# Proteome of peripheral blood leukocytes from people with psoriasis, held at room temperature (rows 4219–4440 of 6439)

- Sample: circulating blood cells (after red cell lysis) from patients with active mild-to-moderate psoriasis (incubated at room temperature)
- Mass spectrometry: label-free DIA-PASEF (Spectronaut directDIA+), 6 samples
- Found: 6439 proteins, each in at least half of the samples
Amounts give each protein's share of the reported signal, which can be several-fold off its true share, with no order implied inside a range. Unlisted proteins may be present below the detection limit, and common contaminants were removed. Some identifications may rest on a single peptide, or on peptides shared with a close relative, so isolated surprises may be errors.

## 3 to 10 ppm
- AAMP [Q13685]
- ACSF2 [Q96CM8]
- ACTR3B [Q9P1U1]
- AGPAT1 [Q99943]
- AKR1C1 [Q04828]
- ALDH18A1 [P54886]
- ALG8 [A0A7P0T810]
- ALKBH5 [Q6P6C2]
- ANKHD1 [E9PDP5]
- APOBEC3G [Q9HC16]
- APOOL [Q6UXV4]
- ARHGAP6 [O43182]
- ARIH2 [O95376]
- ARL5B/ARL5A [Q96KC2]
- ARLN [Q8WVX3]
- ARMC1 [Q9NVT9]
- ASPH [Q12797]
- ATL1 [Q8WXF7]
- ATXN1 [P54253]
- B4GALT1 [P15291]
- BCL2 [P10415]
- BCL9L [Q86UU0]
- BORCS7 [Q96B45]
- BPNT2 [Q9NX62]
- BRAP [Q7Z569]
- BRD1 [O95696]
- C15orf40 [Q8WUR7]
- C1GALT1 [Q9NS00]
- C2CD2L [O14523]
- C3orf38 [Q5JPI3]
- C8orf82 [Q6P1X6]
- CCDC127 [Q96BQ5]
- CCNK [O75909]
- CCNY [Q8ND76]
- CD6 [P30203]
- CD74 [P04233]
- CDC23 [Q9UJX2]
- CDC40 [O60508]
- CDK11A [Q9UQ88]
- CDK6 [Q00534]
- CDK9 [P50750]
- CDKN2C [P42773]
- CDS2 [O95674]
- CEP43 [O95684]
- CFD [P00746]
- CISD1 [Q9NZ45]
- CLPB [Q9H078]
- COMTD1 [Q86VU5]
- CORO7 [I3L212]
- CTDSPL2 [Q05D32]
- CTNNBL1 [Q8WYA6]
- CYB5A [P00167]
- DAPK2 [Q9UIK4]
- DDX60 [Q8IY21]
- DEGS1 [O15121]
- DENND4C [Q5VZ89]
- DHPS [P49366]
- DHX36 [Q9H2U1]
- DIRAS2 [Q96HU8]
- DMXL2 [Q8TDJ6]
- DPP8 [Q6V1X1]
- EGLN1 [Q9GZT9]
- EHHADH [Q08426]
- ELAC2 [Q9BQ52]
- ELF1 [P32519]
- ELL [P55199]
- EMC3 [Q9P0I2]
- ENGASE [Q8NFI3]
- ENOSF1 [Q7L5Y1]
- EOGT [Q5NDL2]
- ERC1 [Q8IUD2]
- ETS1 [P14921]
- EXOSC10 [Q01780]
- FAM98C [Q17RN3]
- FBXO45 [P0C2W1]
- FBXW11 [Q9UKB1]
- FHIP1B [Q8N612]
- FN3K [Q9H479]
- FOCAD [Q5VW36]
- FPR2 [P25090]
- FRG1 [Q14331]
- FYTTD1 [Q96QD9]
- GABPB1 [Q06547]
- GDE1 [Q9NZC3]
- GNB1L [Q9BYB4]
- GTF2E1 [P29083]
- GZMM [P51124]
- HBM [Q6B0K9]
- HDAC4 [P56524]
- HIGD1A [Q9Y241]
- HLA-DMB [P28068]
- HLA-DQA1 [P01909]
- HRG [P04196]
- IFIT1 [P09914]
- IGHV3OR16-12 [A0A075B7B8]
- IGKV4-1 [P06312]
- IKZF1 [Q13422]
- INF2 [Q27J81]
- INPP5A [Q14642]
- IRF5 [Q13568]
- ISCA2 [Q86U28]
- ISY1 [Q9ULR0]
- ITGA9 [Q13797]
- KALRN [O60229]
- KDM5A [P29375]
- LARP4B [Q92615]
- LAT2 [Q9GZY6]
- LITAF [Q99732]
- LRRC20 [Q8TCA0]
- LSS [P48449]
- LY6G6F [Q5SQ64]
- MAD2L1 [Q13257]
- MAP3K1 [Q13233]
- MCM6 [Q14566]
- MDM1 [Q8TC05]
- MEF2D [Q14814]
- MLST8 [Q9BVC4]
- MOB3A [Q96BX8]
- MRPL11 [Q9Y3B7]
- MRPL44 [Q9H9J2]
- MRPL45 [Q9BRJ2]
- MRPS7 [Q9Y2R9]
- MT-ND6 [P03923]
- MTMR12 [Q9C0I1]
- NBN [O60934]
- NCAPH [Q15003]
- NCKAP1 [Q9Y2A7]
- NCLN [Q969V3]
- NCOA2 [Q15596]
- NDUFA1 [O15239]
- NDUFS6 [O75380]
- NEDD4L [Q96PU5]
- NEK7 [Q8TDX7]
- NFKBIB [Q15653]
- NOL9 [Q5SY16]
- NOP9 [Q86U38]
- NOTCH1 [P46531]
- NR2C2 [P49116]
- NUDT1 [P36639]
- OAT [P04181]
- OCRL [Q01968]
- OTUD4 [Q01804]
- OTUD6B [Q8N6M0]
- OVCA2 [Q8WZ82]
- PCK2 [Q16822]
- PDE6D [O43924]
- PES1 [O00541]
- PIK3R5 [Q8WYR1]
- PLAU [P00749]
- PNPLA2 [Q96AD5]
- POFUT2 [Q9Y2G5]
- POGZ [Q7Z3K3]
- POTEI [P0CG38]
- PRKCA [P17252]
- PSME3IP1 [Q9GZU8]
- PTAR1 [Q7Z6K3]
- PTPN4 [P29074]
- PWP1 [Q13610]
- PWP2 [Q15269]
- QTRT1 [Q9BXR0]
- RAB34 [Q9BZG1]
- RASL12 [Q9NYN1]
- RBM47 [A0AV96]
- RETREG2 [Q8NC44]
- RFC3 [P40938]
- RFFL [Q8WZ73]
- RNASEL [Q05823]
- RPP30 [P78346]
- RPS6KA4 [O75676]
- SCRN3 [Q0VDG4]
- SEC11C [Q9BY50]
- SELENOO [Q9BVL4]
- SGF29 [Q96ES7]
- SIAE [Q9HAT2]
- SIGLEC10 [Q96LC7]
- SIGLEC9 [Q9Y336]
- SIRPB2 [Q5JXA9]
- SIRT6 [Q8N6T7]
- SLAIN2 [Q9P270]
- SLC12A9 [Q9BXP2]
- SLC25A46 [Q96AG3]
- SMAD4 [Q13485]
- SMARCC1 [Q92922]
- SMYD5 [Q6GMV2]
- SNF8 [Q96H20]
- SPRYD7 [Q5W111]
- SQSTM1 [Q13501]
- SS18 [Q15532]
- STAU1 [O95793]
- STRIP1 [Q5VSL9]
- STUB1 [Q9UNE7]
- STX17 [P56962]
- SYTL3 [Q4VX76]
- TAF7 [Q15545]
- TAOK2 [Q9UL54]
- TBL1X [O60907]
- TEX10 [Q9NXF1]
- TMEM102 [Q8N9M5]
- TMEM35B [Q8NCS4]
- TMUB2 [Q71RG4]
- TNFAIP6 [P98066]
- TNFRSF1B [P20333]
- TNIP2 [Q8NFZ5]
- TOP3B [O95985]
- TPST2 [O60704]
- TRAPPC12 [Q8WVT3]
- TRIP13 [Q15645]
- TSC2 [P49815]
- TUBA1C [Q9BQE3]
- UPF3A [Q9H1J1]
- VPS26C [O14972]
- VPS54 [Q9P1Q0]
- WBP4 [O75554]
- WDFY3 [Q8IZQ1]
- WTAP [Q15007]
- XYLB [O75191]
- YARS2 [Q9Y2Z4]
- YIPF4 [Q9BSR8]
- ZC3H14 [Q6PJT7]
- ZFYVE1 [Q9HBF4]
- ZNF24 [P17028]
- ZNFX1 [Q9P2E3]